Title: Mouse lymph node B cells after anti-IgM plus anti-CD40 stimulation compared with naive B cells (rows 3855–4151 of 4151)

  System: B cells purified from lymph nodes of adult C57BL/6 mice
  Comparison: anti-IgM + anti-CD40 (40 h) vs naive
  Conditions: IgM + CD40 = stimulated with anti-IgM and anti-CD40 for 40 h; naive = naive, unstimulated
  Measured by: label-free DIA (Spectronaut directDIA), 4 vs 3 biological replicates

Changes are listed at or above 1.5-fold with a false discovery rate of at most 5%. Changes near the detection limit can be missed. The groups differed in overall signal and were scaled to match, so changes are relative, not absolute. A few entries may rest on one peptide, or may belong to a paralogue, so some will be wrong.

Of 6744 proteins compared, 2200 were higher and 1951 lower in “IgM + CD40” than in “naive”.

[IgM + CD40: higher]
  Prrc2a Protein PRRC2A [Q7TSC1] | 1.7x
  Psmd2 26S proteasome non-ATPase regulatory subunit 2 [Q8VDM4] | 1.7x
  Acsl3 Fatty acid CoA ligase Acsl3 [Q9CZW4] | 1.7x
  Dnajc11 DnaJ homolog subfamily C member 11 [Q5U458] | 1.7x
  Dynll1 Dynein light chain 1, cytoplasmic [P63168] | 1.7x
  Rexo4 RNA exonuclease 4 [Q6PAQ4] | 1.7x
  Prorp Mitochondrial ribonuclease P catalytic subunit [Q8JZY4] | 1.7x
  Csnk2a1 Casein kinase II subunit alpha [Q60737] | 1.7x
  Mycbp c-Myc-binding protein [Q9EQS3] | 1.7x
  Dars1 Aspartate--tRNA ligase, cytoplasmic [Q922B2] | 1.7x
  Akt1s1 Proline-rich AKT1 substrate 1 [Q9D1F4] | 1.7x
  Ppif Peptidyl-prolyl cis-trans isomerase F, mitochondrial [Q99KR7] | 1.7x
  Tnip1 TNFAIP3-interacting protein 1 [Q9WUU8] | 1.7x
  Rpp38 Ribonuclease P protein subunit p38 [Q80UU2] | 1.7x
  Emc2 ER membrane protein complex subunit 2 [Q9CRD2] | 1.7x
  Eif1a Eukaryotic translation initiation factor 1A [Q60872] | 1.7x
  Acp1 Low molecular weight phosphotyrosine protein phosphatase [Q9D358] | 1.7x
  Rbms1 RNA-binding motif, single-stranded-interacting protein 1 [Q91W59] | 1.6x
  Guf1 Translation factor Guf1, mitochondrial [Q8C3X4] | 1.6x
  Eif6 Eukaryotic translation initiation factor 6 [O55135] | 1.6x
  Mrps28 Small ribosomal subunit protein bS1m [Q9CY16] | 1.6x
  Tpp2 Tripeptidyl-peptidase 2 [Q64514] | 1.6x
  Emc1 ER membrane protein complex subunit 1 [Q8C7X2] | 1.6x
  Pex14 Peroxisomal membrane protein PEX14 [Q9R0A0] | 1.6x
  Dcaf8 DDB1- and CUL4-associated factor 8 [Q8N7N5] | 1.6x
  Mad2l1bp MAD2L1-binding protein [Q9DCX1] | 1.6x
  Eno1 Alpha-enolase [P17182] | 1.6x
  Myl12a Q6Myosin, light chain 12A, regulatory, non-sarcomeric [Q6ZWQ9] | 1.6x
  Hint1 Adenosine 5'-monophosphoramidase HINT1 [P70349] | 1.6x
  Nat9 Alpha/beta-tubulin-N-acetyltransferase 9 [Q3UG98] | 1.6x
  Psmc3 26S proteasome regulatory subunit 6A [O88685] | 1.6x
  Kin DNA/RNA-binding protein KIN17 [Q8K339] | 1.6x
  Churc1 Protein Churchill [Q6DG52] | 1.6x
  Ccdc25 Coiled-coil domain-containing protein 25 [Q78PG9] | 1.6x
  Stard7 StAR-related lipid transfer protein 7, mitochondrial [Q8R1R3] | 1.6x
  Atrx Transcriptional regulator ATRX [Q61687] | 1.6x
  Aagab Alpha- and gamma-adaptin-binding protein p34 [Q8R2R3] | 1.6x
  Comtd1 Catechol O-methyltransferase domain-containing protein 1 [Q8BIG7] | 1.6x
  Gcc2 GRIP and coiled-coil domain-containing protein 2 [Q8CHG3] | 1.6x
  Lrrc14 Leucine-rich repeat-containing protein 14 [Q8VC16] | 1.6x
  Skic3 Superkiller complex protein 3 [F8VPK0] | 1.6x
  Sel1l Protein sel-1 homolog 1 [Q9Z2G6] | 1.6x
  Sec61b Protein transport protein Sec61 subunit beta [Q9CQS8] | 1.6x
  Phb1 Prohibitin 1 [P67778] | 1.6x
  Clip1 CAP-Gly domain-containing linker protein 1 [Q922J3] | 1.6x
  Gnl1 Guanine nucleotide-binding protein-like 1 [P36916] | 1.6x
  Psmc4 26S proteasome regulatory subunit 6B [P54775] | 1.6x
  Kpnb1 Importin subunit beta-1 [P70168] | 1.6x
  Cab39 Calcium-binding protein 39 [Q06138] | 1.6x
  Patl1 Protein PAT1 homolog 1 [Q3TC46] | 1.6x
  Cops5 COP9 signalosome complex subunit 5 [O35864] | 1.6x
  Psmd12 26S proteasome non-ATPase regulatory subunit 12 [Q9D8W5] | 1.6x
  Gba1 Lysosomal acid glucosylceramidase [P17439] | 1.6x
  Ddx31 ATP-dependent DNA helicase DDX31 [Q6NZQ2] | 1.6x
  Tspyl1 Testis-specific Y-encoded-like protein 1 [O88852] | 1.6x
  Chd1l Chromodomain-helicase-DNA-binding protein 1-like [Q9CXF7] | 1.6x
  Dnajc7 DnaJ homolog subfamily C member 7 [Q9QYI3] | 1.6x
  Ipo9 Importin-9 [Q91YE6] | 1.6x
  Med17 Mediator of RNA polymerase II transcription subunit 17 [Q8VCD5] | 1.6x
  Pnpt1 Polyribonucleotide nucleotidyltransferase 1, mitochondrial [Q8K1R3] | 1.6x
  Galnt2 Polypeptide N-acetylgalactosaminyltransferase 2 [Q6PB93] | 1.6x
  Wrnip1 ATPase WRNIP1 [Q91XU0] | 1.6x
  Rad50 DNA repair protein RAD50 [P70388] | 1.6x
  Usp38 Ubiquitin carboxyl-terminal hydrolase 38 [Q8BW70] | 1.6x
  Phf10 PHD finger protein 10 [Q9D8M7] | 1.6x
  Thumpd3 tRNA (guanine(6)-N(2))-methyltransferase THUMP3 [P97770] | 1.6x
  Psph Phosphoserine phosphatase [Q99LS3] | 1.6x
  Emc7 Endoplasmic reticulum membrane protein complex subunit 7 [Q9EP72] | 1.6x
  Hmbs Porphobilinogen deaminase [P22907] | 1.6x
  Ibtk Inhibitor of Bruton tyrosine kinase [Q6ZPR6] | 1.6x
  Nup107 Nuclear pore complex protein Nup107 [Q8BH74] | 1.6x
  Snapc4 snRNA-activating protein complex subunit 4 [Q8BP86] | 1.6x
  Wnk1 Serine/threonine-protein kinase WNK1 [P83741] | 1.6x
  Nup160 Nuclear pore complex protein Nup160 [Q9Z0W3] | 1.6x
  Rps29 Small ribosomal subunit protein uS14 [P62274] | 1.6x
  Abracl Costars family protein ABRACL [Q4KML4] | 1.6x
  Ilrun Protein ILRUN [Q3TT38] | 1.6x
  Sap30bp SAP30-binding protein [Q02614] | 1.6x
  Nup42 Nucleoporin NUP42 [Q8CIC2] | 1.6x
  Usp8 Ubiquitin carboxyl-terminal hydrolase 8 [Q80U87] | 1.6x
  Jund Transcription factor JunD [P15066] | 1.6x
  Ppp2r1b Serine/threonine-protein phosphatase 2A 65 kDa regulatory subunit A beta isoform [Q7TNP2] | 1.6x
  Tars3 Threonine--tRNA ligase 2, cytoplasmic [Q8BLY2] | 1.6x
  Rtf2 Replication termination factor 2 [Q99K95] | 1.6x
  Ndufaf5 Arginine-hydroxylase NDUFAF5, mitochondrial [A2APY7] | 1.6x
  Nup155 Nuclear pore complex protein Nup155 [Q99P88] | 1.6x
  Pum3 Pumilio homolog 3 [Q8BKS9] | 1.6x
  Sh3bgrl Adapter Sh3bgrl [Q9JJU8] | 1.6x
  Nudt2 Bis(5'-nucleosyl)-tetraphosphatase [asymmetrical] [P56380] | 1.6x
  Pcbp2 Poly(rC)-binding protein 2 [Q61990] | 1.6x
  Ttc4 Tetratricopeptide repeat protein 4 [Q8R3H9] | 1.6x
  Tdp1 Tyrosyl-DNA phosphodiesterase 1 [Q8BJ37] | 1.6x
  Atp6v1f V-type proton ATPase subunit F [Q9D1K2] | 1.6x
  Rabggta Geranylgeranyl transferase type-2 subunit alpha [Q9JHK4] | 1.6x
  Spty2d1 Protein SPT2 homolog [Q68FG3] | 1.6x
  Sik3 Serine/threonine-protein kinase SIK3 [Q6P4S6] | 1.6x
  Eif1ad Probable RNA-binding protein EIF1AD [Q3THJ3] | 1.6x
  Rabl3 Rab-like protein 3 [Q9D4V7] | 1.6x
  Pop4 Ribonuclease P protein subunit p29 [Q9CR08] | 1.6x
  Cbx5 Chromobox protein homolog 5 [Q61686] | 1.6x
  Ebna1bp2 Probable rRNA-processing protein EBP2 [Q9D903] | 1.6x
  Pdia6 Protein disulfide-isomerase A6 [Q922R8] | 1.6x
  Usp14 Ubiquitin carboxyl-terminal hydrolase 14 [Q9JMA1] | 1.6x
  Snrpg Small nuclear ribonucleoprotein G [P62309] | 1.6x
  Llph Protein LLP homolog [Q9D945] | 1.6x
  Ccdc117 Coiled-coil domain-containing protein 117 [Q6PB51] | 1.6x
  Q922M7 Ashwin | 1.6x
  Ddx10 Probable ATP-dependent RNA helicase DDX10 [Q80Y44] | 1.6x
  Sbno1 Protein strawberry notch homolog 1 [Q689Z5] | 1.6x
  Cse1l Exportin-2 [Q9ERK4] | 1.6x
  Ccdc59 Thyroid transcription factor 1-associated protein 26 [Q8R2N0] | 1.6x
  Ttll12 Tubulin--tyrosine ligase-like protein 12 [Q3UDE2] | 1.6x
  Znf608 Zinc finger protein 608 [Q56A10] | 1.6x
  Mtdh Protein LYRIC [Q80WJ7] | 1.6x
  Kyat3 Kynurenine--oxoglutarate transaminase 3 [Q71RI9] | 1.6x
  Hdac6 Protein deacetylase HDAC6 [Q9Z2V5] | 1.6x
  Cd48 CD48 antigen [P18181] | 1.6x
  Lamtor3 Ragulator complex protein LAMTOR3 [O88653] | 1.6x
  Ccnl2 Cyclin-L2 [Q9JJA7] | 1.6x
  Ptcd1 Pentatricopeptide repeat-containing protein 1, mitochondrial [Q8C2E4] | 1.6x
  Psmd11 26S proteasome non-ATPase regulatory subunit 11 [Q8BG32] | 1.6x
  Rnf25 E3 ubiquitin-protein ligase RNF25 [Q9QZR0] | 1.6x
  Trim56 E3 ubiquitin-protein ligase TRIM56 [Q80VI1] | 1.6x
  Ercc3 General transcription and DNA repair factor IIH helicase/translocase subunit XPB [P49135] | 1.6x
  Bckdk Branched-chain alpha-ketoacid dehydrogenase kinase [O55028] | 1.6x
  Psmd6 26S proteasome non-ATPase regulatory subunit 6 [Q99JI4] | 1.6x
  Diaph2 Protein diaphanous homolog 2 [O70566] | 1.6x
  Atad3a ATPase family AAA domain-containing protein 3A [Q925I1] | 1.6x
  Psmd8 26S proteasome non-ATPase regulatory subunit 8 [Q9CX56] | 1.6x
  Aff3 AF4/FMR2 family member 3 [P51827] | 1.6x
  Tmed5 Transmembrane emp24 domain-containing protein 5 [Q9CXE7] | 1.5x
  Psmc5 26S proteasome regulatory subunit 8 [P62196] | 1.5x
  Coil Coilin [Q5SU73] | 1.5x
  Anapc2 Anaphase-promoting complex subunit 2 [Q8BZQ7] | 1.5x
  H2-D1 H-2 class I histocompatibility antigen, D-B alpha chain [P01899] | 1.5x
  Itgal Integrin alpha-L [P24063] | 1.5x
  Wdr26 WD repeat-containing protein 26 [Q8C6G8] | 1.5x
  Ascc1 Activating signal cointegrator 1 complex subunit 1 [Q9D8Z1] | 1.5x
  Heatr6 HEAT repeat-containing protein 6 [Q6P1G0] | 1.5x
  Otud6b Deubiquitinase OTUD6B [Q8K2H2] | 1.5x
  Smpd4 Sphingomyelin phosphodiesterase 4 [Q6ZPR5] | 1.5x
  Gtf2h4 General transcription factor IIH subunit 4 [O70422] | 1.5x
  Maea E3 ubiquitin-protein transferase MAEA [Q4VC33] | 1.5x
  Sos1 Son of sevenless homolog 1 [Q62245] | 1.5x
  Khdrbs1 KH domain-containing, RNA-binding, signal transduction-associated protein 1 [Q60749] | 1.5x
  Nup37 Nucleoporin Nup37 [Q9CWU9] | 1.5x
  Pnpla6 Patatin-like phospholipase domain-containing protein 6 [Q3TRM4] | 1.5x
  Ncdn Neurochondrin [Q9Z0E0] | 1.5x
  Ndufs4 NADH dehydrogenase [ubiquinone] iron-sulfur protein 4, mitochondrial [Q9CXZ1] | 1.5x
  Riox1 Ribosomal oxygenase 1 [Q9JJF3] | 1.5x
  Septin11 Septin-11 [Q8C1B7] | 1.5x
  Pmpca Mitochondrial-processing peptidase subunit alpha [Q9DC61] | 1.5x
  Dimt1 Dimethyladenosine transferase [Q9D0D4] | 1.5x
  Jpt2 Jupiter microtubule associated homolog 2 [Q6PGH2] | 1.5x
  Fbxo38 F-box only protein 38 [Q8BMI0] | 1.5x
  Psme2 Proteasome activator complex subunit 2 [P97372] | 1.5x
  Cnep1r1 Nuclear envelope phosphatase-regulatory subunit 1 [Q3UJ81] | 1.5x
  Ndrg3 Protein NDRG3 [Q9QYF9] | 1.5x
  Brix1 Ribosome biogenesis protein BRX1 homolog [Q9DCA5] | 1.5x
  Trmu Mitochondrial tRNA-specific 2-thiouridylase 1 [Q9DAT5] | 1.5x
  Emg1 Ribosomal RNA small subunit methyltransferase NEP1 [O35130] | 1.5x
  Tars1 Threonine--tRNA ligase 1, cytoplasmic [Q9D0R2] | 1.5x
  Arfgap2 ADP-ribosylation factor GTPase-activating protein 2 [Q99K28] | 1.5x
  Pelp1 Proline-, glutamic acid- and leucine-rich protein 1 [Q9DBD5] | 1.5x
  Erg28 Ergosterol biosynthetic protein 28 homolog [Q9ERY9] | 1.5x
  Psmd13 26S proteasome non-ATPase regulatory subunit 13 [Q9WVJ2] | 1.5x
  Nrdc Nardilysin [Q8BHG1] | 1.5x
  Gramd2b GRAM domain-containing protein 2B [Q6PEM6] | 1.5x
  Gtf2f2 General transcription factor IIF subunit 2 [Q8R0A0] | 1.5x
  Ddx52 Probable ATP-dependent RNA helicase DDX52 [Q8K301] | 1.5x
  Ube2q2 Ubiquitin-conjugating enzyme E2 Q2 [Q8K2Z8] | 1.5x
  Swap70 Switch-associated protein 70 [Q6A028] | 1.5x
  Zfp2 Zinc finger protein ZFP2 [P08043] | 1.5x
  Nfkbie NF-kappa-B inhibitor epsilon [O54910] | 1.5x
  Nol7 U3 small nucleolar RNA-associated protein NOL7 [Q9D7Z3] | 1.5x
  Exoc3 Exocyst complex component 3 [Q6KAR6] | 1.5x
  Med1 Mediator of RNA polymerase II transcription subunit 1 [Q925J9] | 1.5x
  Rmnd5a E3 ubiquitin-protein ligase RMND5A [Q80YQ8] | 1.5x
  Ube4b Ubiquitin conjugation factor E4 B [Q9ES00] | 1.5x
  Taco1 Translational activator of cytochrome c oxidase 1 [Q8K0Z7] | 1.5x
  Nubp2 Cytosolic Fe-S cluster assembly factor NUBP2 [Q9R061] | 1.5x
  LRWD1 Leucine-rich repeat and WD repeat-containing protein 1 [Q8BUI3] | 1.5x
  Usp47 Ubiquitin carboxyl-terminal hydrolase 47 [Q8BY87] | 1.5x
  Klf16 Krueppel-like factor 16 [P58334] | 1.5x
  Abcb8 Mitochondrial potassium channel ATP-binding subunit [Q9CXJ4] | 1.5x
  Clec2d C-type lectin domain family 2 member D [Q91V08] | 1.5x
  Utp18 U3 small nucleolar RNA-associated protein 18 homolog [Q5SSI6] | 1.5x
  Tnip2 TNFAIP3-interacting protein 2 [Q99JG7] | 1.5x
  Psmb3 Proteasome subunit beta type-3 [Q9R1P1] | 1.5x
  Pfkfb3 A26-phosphofructo-2-kinase/fructose-2,6-biphosphatase 3 [A2AUP1] | 1.5x
  Gtpbp4 GTP-binding protein 4 [Q99ME9] | 1.5x
  Zc3hc1 Zinc finger C3HC-type protein 1 [Q80YV2] | 1.5x
  Septin7 Septin-7 [O55131] | 1.5x
  Pdcd5 Programmed cell death protein 5 [P56812] | 1.5x
  Septin9 Septin-9 [Q80UG5] | 1.5x
  Lrif1 Ligand-dependent nuclear receptor-interacting factor 1 [Q8CDD9] | 1.5x

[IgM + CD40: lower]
  Tsc22d2 TSC22 domain family protein 2 [E9Q7M2] | 1.6x
  Lrch1 Leucine-rich repeat and calponin homology domain-containing protein 1 [P62046] | 1.6x
  Them4 Acyl-coenzyme A thioesterase THEM4 [Q3UUI3] | 1.6x
  Bcar3 Breast cancer anti-estrogen resistance protein 3 homolog [Q9QZK2] | 1.6x
  Ndufaf3 NADH dehydrogenase [ubiquinone] 1 alpha subcomplex assembly factor 3 [Q9JKL4] | 1.6x
  Acadvl Very long-chain specific acyl-CoA dehydrogenase, mitochondrial [P50544] | 1.6x
  Foxp1 Forkhead box protein P1 [P58462] | 1.6x
  Glb1 Beta-galactosidase [P23780] | 1.6x
  Q91V76 Ester hydrolase C11orf54 homolog | 1.6x
  P01647 Ig kappa chain V-V region HP 124E1 | 1.6x
  Kansl3 KAT8 regulatory NSL complex subunit 3 [A2RSY1] | 1.6x
  Pgls 6-phosphogluconolactonase [Q9CQ60] | 1.6x
  Dpysl2 Dihydropyrimidinase-related protein 2 [O08553] | 1.6x
  Prmt9 Protein arginine N-methyltransferase 9 [Q3U3W5] | 1.6x
  Slc25a13 Electrogenic aspartate/glutamate antiporter SLC25A13, mitochondrial [Q9QXX4] | 1.6x
  Rpia Ribose-5-phosphate isomerase [P47968] | 1.6x
  Acadsb Short/branched chain specific acyl-CoA dehydrogenase, mitochondrial [Q9DBL1] | 1.6x
  Sidt2 SID1 transmembrane family member 2 [Q8CIF6] | 1.6x
  Ssbp1 Single-stranded DNA-binding protein, mitochondrial [Q9CYR0] | 1.6x
  Smarcd1 SWI/SNF-related matrix-associated actin-dependent regulator of chromatin subfamily D member 1 [Q61466] | 1.6x
  Ermp1 Endoplasmic reticulum metallopeptidase 1 [Q3UVK0] | 1.6x
  Ehd4 EH domain-containing protein 4 [Q9EQP2] | 1.6x
  Pgrmc2 Membrane-associated progesterone receptor component 2 [Q80UU9] | 1.6x
  Bud31 Protein BUD31 homolog [Q6PGH1] | 1.6x
  Mcl1 Induced myeloid leukemia cell differentiation protein Mcl-1 homolog [P97287] | 1.6x
  Dnajc8 DnaJ homolog subfamily C member 8 [Q6NZB0] | 1.6x
  Aco2 Aconitate hydratase, mitochondrial [Q99KI0] | 1.6x
  Q8K039 Uncharacterized protein KIAA1143 homolog | 1.5x
  H6pd GDH/6PGL endoplasmic bifunctional protein [Q8CFX1] | 1.5x
  Cd2ap CD2-associated protein [Q9JLQ0] | 1.5x
  Cenpv Centromere protein V [Q9CXS4] | 1.5x
  Cpsf7 Cleavage and polyadenylation specificity factor subunit 7 [Q8BTV2] | 1.5x
  Tln1 Talin-1 [P26039] | 1.5x
  Usp5 Ubiquitin carboxyl-terminal hydrolase 5 [P56399] | 1.5x
  Pafah1b2 Platelet-activating factor acetylhydrolase IB subunit alpha2 [Q61206] | 1.5x
  Clptm1l Lipid scramblase CLPTM1L [Q8BXA5] | 1.5x
  Acin1 Apoptotic chromatin condensation inducer in the nucleus [Q9JIX8] | 1.5x
  Mtch2 Mitochondrial carrier homolog 2 [Q791V5] | 1.5x
  Arpc5 Actin-related protein 2/3 complex subunit 5 [Q9CPW4] | 1.5x
  Gnai2 Guanine nucleotide-binding protein G(i) subunit alpha-2 [P08752] | 1.5x
  Ankrd11 Ankyrin repeat domain-containing protein 11 [E9Q4F7] | 1.5x
  Mphosph6 M-phase phosphoprotein 6 [Q9D1Q1] | 1.5x
  Kmt2a Histone-lysine N-methyltransferase 2A [P55200] | 1.5x
  Hsd17b10 3-hydroxyacyl-CoA dehydrogenase type-2 [O08756] | 1.5x
  Apip Methylthioribulose-1-phosphate dehydratase [Q9WVQ5] | 1.5x
  Nadk2 NAD kinase 2, mitochondrial [Q8C5H8] | 1.5x
  Osbpl2 Oxysterol-binding protein-related protein 2 [Q8BX94] | 1.5x
  Esrra Steroid hormone receptor ERR1 [O08580] | 1.5x
  Eps15l1 Epidermal growth factor receptor substrate 15-like 1 [Q60902] | 1.5x
  Lims1 LIM and senescent cell antigen-like-containing domain protein 1 [Q99JW4] | 1.5x
  Slc25a46 Mitochondrial outer membrane protein SLC25A46 [Q9CQS4] | 1.5x
  Bag5 BAG family molecular chaperone regulator 5 [Q8CI32] | 1.5x
  Cops7b COP9 signalosome complex subunit 7b [Q8BV13] | 1.5x
  Srsf7 Serine/arginine-rich splicing factor 7 [Q8BL97] | 1.5x
  Mios GATOR2 complex protein MIOS [Q8VE19] | 1.5x
  Dhx57 Putative ATP-dependent RNA helicase DHX57 [Q6P5D3] | 1.5x
  Ndufs2 NADH dehydrogenase [ubiquinone] iron-sulfur protein 2, mitochondrial [Q91WD5] | 1.5x
  Gps2 G protein pathway suppressor 2 [Q921N8] | 1.5x
  Cyld Ubiquitin carboxyl-terminal hydrolase CYLD [Q80TQ2] | 1.5x
  Mavs Mitochondrial antiviral-signaling protein [Q8VCF0] | 1.5x
  Dld Dihydrolipoyl dehydrogenase, mitochondrial [O08749] | 1.5x
  Suclg1 Succinate--CoA ligase [ADP/GDP-forming] subunit alpha, mitochondrial [Q9WUM5] | 1.5x
  Nit2 Omega-amidase NIT2 [Q9JHW2] | 1.5x
  Ankfy1 Rabankyrin-5 [Q810B6] | 1.5x
  B2m Beta-2-microglobulin [P01887] | 1.5x
  Tcirg1 Q91V-type proton ATPase subunit a [Q91W06] | 1.5x
  Mri1 Methylthioribose-1-phosphate isomerase [Q9CQT1] | 1.5x
  Usp30 Ubiquitin carboxyl-terminal hydrolase 30 [Q3UN04] | 1.5x
  Ado 2-aminoethanethiol dioxygenase [Q6PDY2] | 1.5x
  Gosr2 Golgi SNAP receptor complex member 2 [O35166] | 1.5x
  Vav1 Proto-oncogene vav [P27870] | 1.5x
  Tspan13 Tetraspanin-13 [Q9D8C2] | 1.5x
  Rnase6 Ribonuclease K6 [Q9D244] | 1.5x
  Pin4 Peptidyl-prolyl cis-trans isomerase NIMA-interacting 4 [Q9CWW6] | 1.5x
  Alyref THO complex subunit 4 [O08583] | 1.5x
  Cltc Clathrin heavy chain 1 [Q68FD5] | 1.5x
  Bacc1 BPTF-associated chromatin complex component 1 [Q9DCT6] | 1.5x
  Dock10 Dedicator of cytokinesis protein 10 [Q8BZN6] | 1.5x
  Actl6a Actin-like protein 6A [Q9Z2N8] | 1.5x
  Ppp1r12a Protein phosphatase 1 regulatory subunit 12A [Q9DBR7] | 1.5x
  Diablo Diablo IAP-binding mitochondrial protein [Q9JIQ3] | 1.5x
  Zbtb7a Zinc finger and BTB domain-containing protein 7A [O88939] | 1.5x
  Washc2 WASH complex subunit 2 [Q6PGL7] | 1.5x
  Hmgn5 High mobility group nucleosome-binding domain-containing protein 5 [Q9JL35] | 1.5x
  Pogz Pogo transposable element with ZNF domain [Q8BZH4] | 1.5x
  Babam1 BRISC and BRCA1-A complex member 1 [Q3UI43] | 1.5x
  Anxa7 Annexin A7 [Q07076] | 1.5x
  Rabgef1 Rab5 GDP/GTP exchange factor [Q9JM13] | 1.5x
  Rras2 Ras-related protein R-Ras2 [P62071] | 1.5x
  Ccdc93 Coiled-coil domain-containing protein 93 [Q7TQK5] | 1.5x
  Hook3 Protein Hook homolog 3 [Q8BUK6] | 1.5x
  Nelfa Negative elongation factor A [Q8BG30] | 1.5x
  Sar1a Small COPII coat GTPase SAR1A [P36536] | 1.5x
  Polr2a DNA-directed RNA polymerase II subunit RPB1 [P08775] | 1.5x
  Meaf6 Chromatin modification-related protein MEAF6 [Q2VPQ9] | 1.5x
  Pds5a Sister chromatid cohesion protein PDS5 homolog A [Q6A026] | 1.5x
  Nudt21 Cleavage and polyadenylation specificity factor subunit 5 [Q9CQF3] | 1.5x
  Pan3 PAN2-PAN3 deadenylation complex subunit Pan3 [Q640Q5] | 1.5x
  Rap2c Ras-related protein Rap-2c [Q8BU31] | 1.5x
  Raver1 Ribonucleoprotein PTB-binding 1 [Q9CW46] | 1.5x
  Adck1 AarF domain-containing protein kinase 1 [Q9D0L4] | 1.5x